CELE_Y53C12B.1 U3 small nucleolar RNA-associated protein 13 C-terminal domain-containing protein, Caenorhabditis elegans [O18215]

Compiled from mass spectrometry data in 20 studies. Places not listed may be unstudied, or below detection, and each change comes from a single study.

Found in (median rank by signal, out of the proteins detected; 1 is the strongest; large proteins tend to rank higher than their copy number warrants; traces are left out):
- gonad [rank 580 of 2500 (1 study)]
- young adult [rank 1000 of 4900 (3 studies, 640 to 1400)]
- whole animal [rank 1300 of 5000 (3 studies, 1200 to 1700)]
- adult worm [rank 810 of 1900 (1 study)]
- whole body [rank 1900 of 5100 (4 studies, 1700 to 3200)]
- larva [rank 1600 of 3300 (1 study)]
- whole organism [rank 2300 of 4500 (5 studies, 1700 to 3100)]

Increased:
- L3 larvae (exiting dauer) vs dauer larvae — whole daf-2(e1370) mutant Caenorhabditis elegans larvae — 17× (n=3)
- ncl-1 RNAi vs control RNAi at adult day 2 — whole adult Caenorhabditis elegans worms fed E. coli HT115 — 1.9× (n=5)
- ncl-1 RNAi vs control RNAi at adult day 6 — whole adult Caenorhabditis elegans worms fed E. coli HT115 — 2.5× (n=5)
- ncl-1 RNAi vs control RNAi at adult day 12 — whole adult Caenorhabditis elegans worms fed E. coli HT115 — 3.3× (n=5)

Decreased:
- day 6 vs day 0, wild type — insoluble protein aggregates from Caenorhabditis elegans — 1.9× (n=3)
- added Sip1 vs no added chaperone — insoluble fraction of lysate from non-synchronized hsp-17 deletion Caenorhabditis elegans heated at 37 °C — 1.8× (n=4)
- daf-2(e1370) vs wild type, both at day 15 of adulthood — whole adult C. elegans worms — 2.2× (n=4)
- adult day 12 vs adult day 2, both control RNAi — whole adult Caenorhabditis elegans worms fed E. coli HT115 — 2.7× (n=5)

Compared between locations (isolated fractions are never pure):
- gonad vs intestine, single-worm tissue — Caenorhabditis elegans — 120× higher (n=6)
- gonad vs intestine, tissue pooled from five worms — Caenorhabditis elegans — 8.8× higher (n=4)